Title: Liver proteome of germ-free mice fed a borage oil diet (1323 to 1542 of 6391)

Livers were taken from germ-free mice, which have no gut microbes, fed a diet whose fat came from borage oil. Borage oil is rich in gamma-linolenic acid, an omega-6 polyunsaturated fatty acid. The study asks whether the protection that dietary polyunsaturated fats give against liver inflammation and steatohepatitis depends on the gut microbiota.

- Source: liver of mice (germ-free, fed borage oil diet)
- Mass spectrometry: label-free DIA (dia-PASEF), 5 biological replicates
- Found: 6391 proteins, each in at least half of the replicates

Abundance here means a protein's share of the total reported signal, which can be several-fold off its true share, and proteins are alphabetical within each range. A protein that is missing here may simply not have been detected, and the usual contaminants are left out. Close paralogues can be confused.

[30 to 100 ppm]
- Abce1
- Acp6
- Acyp1
- Adh4
- Agfg2
- Amy2a5
- Anapc7
- Anpep
- Anxa1
- Ap1m1
- Apoo
- Asgr1
- Atg7
- Atp11c
- Atp1b1
- Babam2
- Banf1
- Bcap31
- Bgn
- Birc6
- Btf3l4
- Bud31
- Ca8
- Cab39
- Casp6
- Cbx3
- Cd2ap
- Cdc34
- Cfh
- Chil3
- Chmp1a
- Clu
- Col18a1
- Copb2
- Cops4
- Coq7
- Crat
- Crip2
- Csnk2a1
- Cyp2c23
- Cyp2c40
- Cyp2c70
- Cyp2d11
- Dap3
- Dazap1
- Dcps
- Ddb1
- Ddrgk1
- Des
- Diaph1
- Dnph1
- Drg1
- Dtd2
- Dync1h1
- Dync1i2
- Dynlrb1
- Egfr
- Eif1
- Eif3d
- Eif3h
- Eif3l
- Eif5b
- Emc2
- Epb41
- Eppk1
- Etf1
- Fam162a
- Flad1
- Gale
- Git1
- Glb1
- Gspt1
- Gsta2
- Gstm7
- Guk1
- Haghl
- Hdhd5
- Hemk1
- Hnrnpul1
- Hsd17b12
- Hsd3b3
- Hsd3b5
- Hsd3b7
- Htatip2
- Iars1
- Idnk
- Igbp1
- Inpp1
- Ipo5
- Itih2
- Kif16b
- Kpna3
- Lars1
- Lima1
- Lman2
- Lpp
- Lrpap1
- Lrrc47
- Lsm8
- Lypla2
- Macroh2a1
- Man2a1
- Map4
- Marcks
- Mars1
- Mbl1
- Mbnl1
- Mcat
- Mcee
- Mecr
- Med8
- Mesd
- Mogs
- Mrpl10
- Mrpl11
- Mrpl41
- Mrpl46
- Mrpl9
- Mrps11
- Mrps22
- Mrps23
- Mrps35
- Mug2
- Mycbp
- Naga
- Ndufa11
- Ndufaf2
- Ndufaf3
- Ndufb7
- Ndufs7
- Nedd4
- Nhp2
- Nif3l1
- Nudc
- Nutf2
- Ociad1
- Osbpl1a
- Pacsin3
- Pafah1b2
- Pafah2
- Parp3
- Pcyt1a
- Pdcd4
- Pdcd6
- Pepd
- Pgm3
- Phkg2
- Pir
- Plbd2
- Pnpla8
- Poldip2
- Ppm1a
- Prkag1
- Prkar2b
- Prpf38b
- Psmb8
- Psmd13
- Psme3
- Puf60
- Purb
- Pxmp2
- Rab14
- Rab18
- Rab2a
- Rab5a
- Rab5c
- Rac1
- Rangap1
- Rars1
- Rbbp4
- Rbm39
- Rdh16
- Rmdn1
- Rpl13a
- Rpl18
- Rpl19
- Rpl35
- Rpl36
- Ruvbl1
- Ruvbl2
- Samm50
- Scd1
- Sdf2l1
- Sec61a1
- Sec61b
- Sec63
- Serpina3k
- Serpinh1
- Set
- Sf1
- Sf3a1
- Sf3b1
- Sfn
- Slc10a1
- Slc25a1
- Smurf2
- Snrpc
- Sntb1
- Sod3
- Sorbs1
- Sqstm1
- Srp54
- Srrt
- Stbd1
- Stx7
- Taco1
- Tecr
- Timm9
- Tsn
- Twf1
- Ube2k
- Ufc1
- Uggt1
- Ugt3a2
- Usp14
- Usp9x
- Vps25
- Vwa5a
- Wars1
- Zc3h15